**protein phosphatase 1 regulatory subunit 3A (XP_003360205.2), Sus scrofa**

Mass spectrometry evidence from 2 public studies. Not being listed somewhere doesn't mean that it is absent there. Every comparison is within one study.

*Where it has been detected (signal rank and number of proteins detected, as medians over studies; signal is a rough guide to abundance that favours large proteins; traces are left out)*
- triceps brachii muscle  #230 of 950 (1 study)
- biceps femoris muscle  #250 of 910 (1 study)
- skeletal muscle (thigh)  #350 of 1700 (1 study)
- skeletal muscle (upper arm)  #350 of 1600 (1 study)
- skeletal muscle  #460 of 1800 (2 studies, 440 to 480)

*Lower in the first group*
- skeletal muscle of domestic pigs; DMD exon 52 deletion vs wild type, younger than 1 week: 7.1x (n=4)